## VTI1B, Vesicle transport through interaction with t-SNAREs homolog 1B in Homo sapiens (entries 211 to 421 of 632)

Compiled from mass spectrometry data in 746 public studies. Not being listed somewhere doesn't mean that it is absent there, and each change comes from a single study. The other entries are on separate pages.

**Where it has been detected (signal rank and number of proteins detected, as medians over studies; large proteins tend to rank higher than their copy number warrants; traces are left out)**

meninges — #2100 of 3100 (1 study)
ileum — #2200 of 3500 (1 study)
Merkel cell carcinoma xenograft tumor (Homo sapiens with Mus musculus) — #3900 of 11000 (1 study)
OMM2.5 cells — #2200 of 3400 (1 study)
293T cells — #3300 of 7600 (1 study)
AML cells — #3000 of 6300 (2 studies, 2500 to 3500)
SW620 cells — #3100 of 6800 (3 studies, 3100 to 3700)
ARPE-19 cells — #3100 of 6600 (2 studies, 2600 to 3600)
293T cells (Homo sapiens with Severe acute respiratory syndrome coronavirus 2) — #3300 of 7600 (1 study)
brain — #2600 of 4900 (4 studies, 1800 to 3500)
iPSC-derived microglia — #3000 of 6500 (3 studies, 1400 to 3500)
retinal pigment epithelium — #3200 of 7100 (1 study)
BT-549 cells — #3200 of 7000 (3 studies, 2300 to 4800)
MRC-5 cells (Homo sapiens with Simian adenovirus Y25 with Severe acute respiratory syndrome coronavirus 2) — #2900 of 5900 (1 study)
BEAS-2B cells — #2700 of 5100 (2 studies, 1300 to 4100)
melanoma — #3300 of 7300 (3 studies, 2400 to 3800)
substantia nigra — #2800 of 5200 (1 study)
Purkinje cells — #2200 of 3400 (1 study)
mobilized peripheral blood CD34+ cells — #3500 of 8300 (1 study)
1321N1 cells — #4000 of 11000 (1 study)
SH-SY5Y cells — #3300 of 7500 (11 studies, middle half 3000 to 3500)
SK-N-BE(2) cells — #3100 of 6600 (2 studies, 2500 to 3700)
lung tumor — #3100 of 6600 (3 studies, 2000 to 3500)
LNCaP cells — #3100 of 6400 (4 studies, 2400 to 3600)
fibroblasts (Homo sapiens with Murine respirovirus) — #3300 of 7300 (1 study)
A549-ACE2 cells (Homo sapiens with Severe acute respiratory syndrome-related coronavirus) — #2900 of 5700 (1 study)
ovarian tumor — #3300 of 7300 (3 studies, 2500 to 3500)
lung adenocarcinoma cells — #3200 of 7100 (2 studies, 2700 to 3800)
A549 cells — #3300 of 7300 (18 studies, middle half 2900 to 3500)
platelets — #2300 of 3500 (4 studies, 1600 to 2700)
pelvis bone marrow — #2900 of 5500 (1 study)
peripheral blood AML blasts — #2900 of 5500 (1 study)
22Rv1 cells — #2900 of 5600 (6 studies, 930 to 4100)
prostate cancer organoids — #3300 of 7100 (1 study)
medulloblastoma — #3500 of 8200 (1 study)
MIA PaCa-2 cells — #3100 of 6500 (6 studies, 2600 to 4400)
RC-K8 cells — #3400 of 7800 (1 study)
umbilical vein endothelial cells — #2900 of 5600 (2 studies, 2800 to 3000)
sperm — #3200 of 6800 (2 studies, 2500 to 3900)
hTERT RPE-1 cells — #3300 of 7100 (3 studies, 2200 to 4300)
MFM223 and MDA-MB-231 cells — #3200 of 6900 (1 study)
prostate cancer cells — #3600 of 8400 (2 studies, 3500 to 3600)
skeletal muscle myotubes — #2300 of 3600 (1 study)
peripheral blood mononuclear cells — #3100 of 6300 (3 studies, 1400 to 3700)
ChiPS4 cells — #2400 of 3900 (1 study)
OVCAR-3 cells — #3600 of 8700 (2 studies, 3500 to 3700)
trophoblast stem cells — #2600 of 4400 (1 study)
medulloblastoma tumor — #3600 of 8300 (1 study)
skin tumor — #3200 of 6500 (1 study)
pelvis — #2900 of 5400 (1 study)
GAMG cells — #3400 of 7400 (1 study)
MRC-5 cells — #3000 of 5900 (1 study)
MM1 cells — #3000 of 5900 (1 study)
HEK293T cells (Homo sapiens with Severe acute respiratory syndrome coronavirus 2) — #2900 of 5200 (1 study)
A549-ACE2 cells (Homo sapiens with Severe acute respiratory syndrome coronavirus 2) — #3000 of 5700 (3 studies, 2900 to 3200)
anterior lens capsule — #2900 of 5500 (1 study)
colon mucosa — #2800 of 4900 (1 study)
low-density neutrophils — #2300 of 3200 (1 study)
PEO1 cells — #3200 of 6300 (1 study)
differentiated neural progenitor cells — #3100 of 5900 (1 study)
CuFi-5 cells — #2400 of 3700 (1 study)
SD-1 cells — #3000 of 5700 (1 study)
CD4+ T cells — #3500 of 7700 (2 studies, 2800 to 4200)
fibroblasts — #3300 of 6800 (5 studies, 2500 to 3700)
mammary xenograft tumor (Homo sapiens with Mus musculus) — #3600 of 8100 (1 study)
THP-1 cells — #3100 of 6100 (8 studies, middle half 3000 to 3500)
colon — #2700 of 4400 (5 studies, 2500 to 3700)
osteosarcoma cells — #3400 of 7100 (1 study)
telencephalic organoids — #3100 of 5900 (1 study)
WM239A cells — #3400 of 7200 (1 study)
coronary artery endothelial cells — #2500 of 3900 (2 studies, 2100 to 3000)
primary hepatocytes — #3000 of 5400 (2 studies, 2700 to 3300)
dermal lymphatic endothelial cells — #2800 of 4600 (1 study)
patient-derived tumoroids — #3300 of 6600 (1 study)
oral squamous cell carcinoma — #2700 of 4600 (1 study)
MV4-11 cells — #3300 of 6700 (5 studies, 2400 to 4100)
BT-20 cells — #3700 of 8100 (1 study)
pancreatic stroma — #3000 of 5300 (1 study)
heart — #2600 of 4200 (1 study)
SUM159PT cells — #3100 of 5600 (3 studies, 3000 to 3200)
embryonic stem cells — #3700 of 8100 (4 studies, 2400 to 4000)
BJ-5ta cells — #3300 of 6400 (1 study)
A549 cells (Homo sapiens with Human adenovirus C serotype 5) — #3100 of 5600 (1 study)
RCC4 cells — #3300 of 6300 (1 study)
meibomian gland carcinoma cells — #2500 of 3800 (1 study)
SK-MEL-28 cells — #4300 of 11000 (1 study)
cerebellum — #2500 of 3800 (1 study)
RPE1 cells — #2900 of 5100 (2 studies, 2400 to 3500)
neural progenitor cells — #3600 of 7500 (2 studies, 2500 to 4600)
VL-17A cells — #3200 of 6100 (1 study)
A549-ACE2 cells — #3100 of 5700 (3 studies, 2800 to 3300)
Huh7 cells (Homo sapiens with SARS coronavirus) — #3300 of 6500 (1 study)
MDA-MB-231-LM2 cells — #3100 of 5600 (1 study)
VCaP cells — #3300 of 6300 (2 studies, 3200 to 3400)
T cells — #2800 of 4400 (5 studies, 2300 to 3100)
tumor — #3300 of 6200 (1 study)
renal proximal tubular epithelial cells — #3600 of 7500 (1 study)
RPTEC/TERT1 cells — #2600 of 4000 (1 study)
BE(2)-C cells — #3600 of 7400 (1 study)
MDA-MB-468 cells — #3800 of 8200 (2 studies, 3200 to 4400)
MDA-MB-231 cells — #3300 of 6000 (16 studies, middle half 3100 to 4100)
PSN1 cells — #4000 of 8900 (1 study)
SaOS-2 cells — #3500 of 7000 (1 study)
OCI-AML2 cells — #3100 of 5200 (2 studies, 2300 to 3800)
articular chondrocytes — #3600 of 7200 (1 study)
bone marrow plasma cells — #3000 of 4900 (2 studies, 2600 to 3300)
A549 cells (Homo sapiens with Influenza A virus) — #3900 of 8600 (3 studies, 2500 to 4800)
Caco-2 cells (Homo sapiens with Severe acute respiratory syndrome coronavirus 2) — #3000 of 5100 (4 studies, 2300 to 3800)
A549 cells (Homo sapiens with Severe acute respiratory syndrome coronavirus 2) — #3300 of 6000 (2 studies, 2700 to 3800)
midbrain organoids — #3400 of 6300 (1 study)
Mono-Mac-6 cells — #3300 of 6000 (1 study)
HEK293 cells — #3600 of 7100 (28 studies, middle half 2700 to 4100)
HEK293T cells — #3400 of 6400 (23 studies, middle half 3100 to 3900)
Ishikawa cells — #3500 of 6800 (1 study)
A1847 cells — #2800 of 4400 (1 study)
HT-1080 cells — #3900 of 8200 (3 studies, 3000 to 4900)
HEL cells — #3200 of 5500 (1 study)
HPAC cells — #3400 of 6100 (1 study)
SK-N-SH cells (Homo sapiens with Severe acute respiratory syndrome coronavirus 2) — #2900 of 4600 (1 study)
bone marrow mesenchymal stem cells — #2700 of 4000 (3 studies, 960 to 3300)
UT-7 cells — #3300 of 5900 (1 study)
iPSC-derived cortical neurons — #3200 of 5500 (2 studies, 2200 to 4100)
SK-MEL-2 cells — #3500 of 6600 (1 study)
cultured cancer cells — #3900 of 8300 (1 study)
T24 cells — #3800 of 7700 (2 studies, 3700 to 3900)
MCF10A cells — #3700 of 7200 (5 studies, 3600 to 4200)
brain organoids (Homo sapiens with Oropouche virus) — #3100 of 5200 (1 study)
giant cell tumor of bone cells — #3600 of 7000 (1 study)
A2780 cells — #3800 of 7600 (2 studies, 3000 to 4500)
peripheral blood leukemia cells — #3300 of 5600 (3 studies, 3000 to 3400)
SW1990 cells — #3600 of 7000 (1 study)
glioma stem cells — #4000 of 8500 (2 studies, 3500 to 4500)
Panc-1 cells — #3500 of 6600 (5 studies, 3200 to 3700)
renal proximal tubular epithelial cells (Homo sapiens with BK polyomavirus) — #3800 of 7500 (1 study)
PL-21 cells — #3300 of 5700 (1 study)
skin — #3000 of 4700 (1 study)
143B cells — #2900 of 4500 (1 study)
skin fibroblasts — #2900 of 4500 (6 studies, 1500 to 3600)
tonsil — #3100 of 5000 (1 study)
skull bone marrow — #2900 of 4300 (1 study)
carotid atherosclerotic plaque — #2900 of 4400 (1 study)
Ramos cells — #3600 of 6800 (1 study)
DLD-1 cells — #4100 of 8900 (3 studies, 4100 to 4600)
liver — #3100 of 4900 (11 studies, middle half 3000 to 3400)
pancreatic duct-like organoids — #3200 of 5200 (2 studies, 2500 to 3800)
cancer cell lines — #3700 of 6900 (2 studies, 3500 to 3800)
U1 cells (Homo sapiens with Human immunodeficiency virus 1) — #3500 of 6400 (1 study)
HT-29 cells — #4000 of 8300 (4 studies, 3500 to 4400)
cancer-associated fibroblasts — #3600 of 6700 (2 studies, 3200 to 4000)
H1299 cells — #3800 of 7500 (2 studies, 3000 to 4600)
Jurkat cells — #3800 of 7500 (8 studies, middle half 3300 to 4300)
MOLM-13 cells — #3900 of 7600 (2 studies, 3700 to 4000)
HAP1 cells — #3800 of 7200 (8 studies, middle half 2900 to 4000)
esophagus — #3400 of 5800 (3 studies, 2300 to 4000)
SIG-M5 cells — #3400 of 5800 (1 study)
colorectal tumor — #4000 of 8000 (2 studies, 3900 to 4200)
kidney tubulointerstitium — #3700 of 6800 (1 study)
lymphoma cell lines — #4300 of 9100 (1 study)
iPSC-derived retinal pigment epithelium — #3900 of 7600 (1 study)
HEK293A cells — #3000 of 4400 (1 study)
LS174T cells — #3500 of 6000 (1 study)
OCI-AML3 cells — #3500 of 6000 (1 study)
GSC456 glioblastoma stem cells — #3800 of 7000 (1 study)
AsPC-1 cells — #3700 of 6700 (1 study)
bile duct — #3100 of 4600 (1 study)
right atrium — #3300 of 5200 (2 studies, 3100 to 3500)
enteroids — #3600 of 6300 (1 study)
Kasumi-1 cells — #3300 of 5200 (2 studies, 2900 to 3700)
vertebra bone marrow — #3400 of 5400 (1 study)
bronchial epithelial cells (Homo sapiens with Severe acute respiratory syndrome-related coronavirus) — #3400 of 5400 (1 study)
SNU-C5 cells (Homo sapiens with Escherichia coli) — #4400 of 9100 (1 study)
fibroblasts (Homo sapiens with Human betaherpesvirus 5) — #3800 of 6900 (1 study)
neurons — #3500 of 5800 (1 study)
Hep3B2.1-7 cells — #3700 of 6600 (1 study)
THP-1 macrophages (Homo sapiens with Vaccinia virus) — #3900 of 7200 (1 study)
bronchial epithelial cells — #3400 of 5500 (1 study)
SNU-C5 cells — #4100 of 8000 (1 study)
MD55A3 cells — #4000 of 7700 (1 study)
HUVEC-CS cells — #3600 of 5900 (1 study)
placenta barrier model — #3900 of 7000 (1 study)
LGG275 astrocytoma cells — #3400 of 5300 (1 study)
EOL-1 cells — #3600 of 5900 (1 study)
MM6 cells — #3600 of 5900 (1 study)
AC16 cells — #3800 of 6500 (2 studies, 3500 to 4000)
cardiac organoids — #3800 of 6600 (1 study)
bladder cancer cell lines — #3300 of 4900 (1 study)
tumor pericytes — #3500 of 5600 (1 study)
lung microvascular endothelial cells — #3200 of 4600 (1 study)
A431 cells — #4200 of 8000 (2 studies, 4100 to 4300)
K562 cells — #4000 of 7100 (11 studies, middle half 3600 to 4400)
high-grade glioma — #3200 of 4600 (1 study)
KM12 cells — #3900 of 6700 (1 study)
HFFF2 cells (Homo sapiens with Human betaherpesvirus 5) — #3900 of 6800 (1 study)
U-937 cells — #3800 of 6400 (3 studies, 3000 to 4000)
Calu-3 cells — #4100 of 7400 (2 studies, 3500 to 4600)
SNU-423 cells — #3900 of 6600 (1 study)
DAOY cells — #4000 of 7000 (1 study)
MEL202 R625G-DEG cells — #4200 of 7900 (1 study)
low-grade serous ovarian carcinoma cell lines — #3500 of 5500 (1 study)
white matter — #4000 of 6900 (1 study)
LPS141 cells — #3900 of 6600 (1 study)
iPSC-derived myoblasts — #3600 of 5700 (1 study)
U251 cells — #3900 of 6600 (2 studies, 3400 to 4400)
kidney tubular epithelial cells — #4600 of 9200 (1 study)
left atrium — #3500 of 5300 (1 study)
Capan-2 cells — #3400 of 4900 (1 study)
bronchial epithelial cells (Homo sapiens with Severe acute respiratory syndrome coronavirus 2) — #3500 of 5400 (1 study)
colorectal cancer organoids — #3900 of 6300 (2 studies, 3700 to 4000)
SEM cells — #4400 of 8100 (1 study)
pancreatic tumor — #4400 of 8200 (2 studies, 3600 to 5300)
NB4 cells — #3800 of 6000 (1 study)